# Effect of 24 h PMA on the proteome of CAPN2-knockout human THP-1 cells

THP-1 monocytic cells lacking calpain-2 (CAPN2), a calcium-activated cysteine protease, were made by CRISPR-Cas9 and single-cell cloning. Knockout cells were left untreated or treated for 24 h with PMA, a protein kinase C activator that turns THP-1 cells into adherent, macrophage-like cells. Paired samples were labelled with light or heavy formaldehyde, mixed and analysed together by LC-MS/MS.

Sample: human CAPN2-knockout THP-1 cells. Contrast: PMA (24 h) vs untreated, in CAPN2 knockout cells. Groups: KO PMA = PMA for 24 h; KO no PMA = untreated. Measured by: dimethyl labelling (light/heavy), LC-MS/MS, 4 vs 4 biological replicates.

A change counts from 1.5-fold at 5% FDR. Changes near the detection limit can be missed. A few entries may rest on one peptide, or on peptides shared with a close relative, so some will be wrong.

Of 1155 proteins tested, 44 were higher and 30 lower in “KO PMA” than in “KO no PMA”.

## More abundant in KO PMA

| gene name | name | fold | replicates agreeing |
| --- | --- | --- | --- |
| MMP9 | Matrix metalloproteinase-9 | 17× | 4/4 |
| IL1B | Interleukin-1 beta | 7.8× | 4/4 |
| CD109 | CD109 antigen | 4.6× | 2/2 |
| CTSL/CTSL3P/CTSK/… | Procathepsin L | 4.2× | 3/3 |
| NUMB | Protein numb homolog | 3.7× | 3/3 |
| SH3GLB1/SH3GLB2 | Endophilin-B1 | 3.6× | 4/4 |
| PLEKHO2 | Pleckstrin homology domain-containing family O member 2 | 3.3× | 4/4 |
| RBM3 | RNA-binding protein 3 | 3.2× | 2/2 |
| FERMT3 | Fermitin family homolog 3 | 3.2× | 4/4 |
| CTSD | Cathepsin D | 2.8× | 4/4 |
| TERF2IP | Telomeric repeat-binding factor 2-interacting protein 1 | 2.8× | 2/2 |
| UPF1 | Regulator of nonsense transcripts 1 | 2.8× | 3/3 |
| VIM/DES | Vimentin | 2.6× | 4/4 |
| TNS3 | Tensin-3 | 2.6× | 4/4 |
| PACSIN2 | Protein kinase C and casein kinase substrate in neurons protein 2 | 2.6× | 3/3 |
| GSN | Gelsolin | 2.6× | 4/4 |
| CTSG | Cathepsin G | 2.6× | 4/4 |
| ITGAM | Integrin alpha-M | 2.5× | 4/4 |
| FMNL1 | Formin-like protein 1 | 2.3× | 3/3 |
| LAT2 | Linker for activation of T-cells family member 2 | 2.3× | 4/4 |
| ANPEP | Aminopeptidase N | 2.2× | 4/4 |
| MYO1F | Unconventional myosin-If | 2.1× | 4/4 |
| HMGA1 | High mobility group protein HMG-I/HMG-Y | 1.9× | 4/4 |
| ACSL4 | Long-chain-fatty-acid--CoA ligase 4 | 1.9× | 4/4 |
| STRAP | Serine-threonine kinase receptor-associated protein | 1.9× | 4/4 |
| VASP | Vasodilator-stimulated phosphoprotein | 1.9× | 4/4 |
| EVL | Ena/VASP-like protein | 1.8× | 4/4 |
| TLN1 | Talin-1 | 1.8× | 4/4 |
| SQOR | Sulfide:quinone oxidoreductase, mitochondrial | 1.8× | 4/4 |
| DPYSL2/DPYSL3/CRMP1 | Dihydropyrimidinase-related protein 2 | 1.7× | 4/4 |
| HM13 | Signal peptide peptidase | 1.7× | 4/4 |
| ZYX | Zyxin | 1.7× | 4/4 |
| FABP5/FABP5P3 | Fatty acid-binding protein 5 | 1.7× | 4/4 |
| FSCN1 | Fascin | 1.7× | 4/4 |
| LASP1 | LIM and SH3 domain protein 1 | 1.7× | 4/4 |
| CORO1C | Coronin-1C | 1.7× | 4/4 |
| PKM | Pyruvate kinase PKM | 1.7× | 4/4 |
| CEP170 | Centrosomal protein of 170 kDa | 1.7× | 3/3 |
| CLTC/CLTCL1 | Clathrin heavy chain 1 | 1.7× | 4/4 |
| CDV3 | Protein CDV3 homolog | 1.6× | 4/4 |
| CHI3L1 | Chitinase-3-like protein 1 | 1.6× | 4/4 |
| ITGB2 | Integrin beta | 1.6× | 4/4 |
| SH3BGRL3 | SH3 domain-binding glutamic acid-rich-like protein 3 | 1.5× | 4/4 |
| PTBP1 | Polypyrimidine tract-binding protein 1 | 1.5× | 4/4 |

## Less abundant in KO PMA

| symbol | name | fold | replicates agreeing |
| --- | --- | --- | --- |
| TSPYL1 | Testis-specific Y-encoded-like protein 1 | 6× | 2/2 |
| IDH2 | Isocitrate dehydrogenase [NADP], mitochondrial | 4.8× | 4/4 |
| RRM1 | Ribonucleoside-diphosphate reductase large subunit | 4.5× | 2/2 |
| MKI67 | Proliferation marker protein Ki-67 | 4.2× | 3/3 |
| IRF2BP2 | Interferon regulatory factor 2-binding protein 2 | 2.8× | 4/4 |
| MRC2 | C-type mannose receptor 2 | 2.8× | 3/3 |
| KPNA2 | Importin subunit alpha-1 | 2.7× | 2/2 |
| SLC1A5 | Neutral amino acid transporter B(0) | 2.3× | 4/4 |
| RFC1 | Replication factor C subunit 1 | 2.2× | 3/3 |
| STMN1 | Stathmin | 2.2× | 4/4 |
| MCM6 | DNA replication licensing factor MCM6 | 2.2× | 4/4 |
| TOP2A | DNA topoisomerase 2-alpha | 2.2× | 4/4 |
| NCF1C/NCF1/NCF1B | Putative neutrophil cytosol factor 1C | 2.2× | 2/2 |
| VAMP8 | Vesicle-associated membrane protein 8 | 2.2× | 3/3 |
| MCM2 | DNA replication licensing factor MCM2 | 2.1× | 4/4 |
| CLEC11A | C-type lectin domain family 11 member A | 2.1× | 3/3 |
| JPT1 | Jupiter microtubule associated homolog 1 | 2.1× | 4/4 |
| MCM3 | DNA replication licensing factor MCM3 | 2× | 4/4 |
| NCAM1 | Neural cell adhesion molecule 1 | 1.8× | 4/4 |
| PECAM1 | Platelet endothelial cell adhesion molecule | 1.8× | 4/4 |
| CBX3/CBX1 | Chromobox protein homolog 3 | 1.8× | 4/4 |
| RCSD1 | CapZ-interacting protein | 1.8× | 3/3 |
| FBP1 | Fructose-1,6-bisphosphatase 1 | 1.8× | 4/4 |
| ALDH2 | Aldehyde dehydrogenase, mitochondrial | 1.8× | 4/4 |
| MCM7 | DNA replication licensing factor MCM7 | 1.8× | 4/4 |
| FKBP1A | Peptidyl-prolyl cis-trans isomerase FKBP1A | 1.7× | 4/4 |
| PCNA | Proliferating cell nuclear antigen | 1.6× | 4/4 |
| HMGN1 | Non-histone chromosomal protein HMG-14 | 1.6× | 4/4 |
| MCM4/MCM8 | DNA replication licensing factor MCM4 | 1.6× | 4/4 |
| NUDC | Nuclear migration protein nudC | 1.5× | 4/4 |

MMP9, interleukin-1β, integrin αM (ITGAM), cathepsins and adhesion proteins such as talin-1 and kindlin-3 (FERMT3) rise, as macrophage-like differentiation predicts. DNA replication proteins fall together: MCM2, MCM3, MCM6 and MCM7, PCNA, topoisomerase 2α, RRM1 and Ki-67, reflecting the halt in proliferation that PMA causes.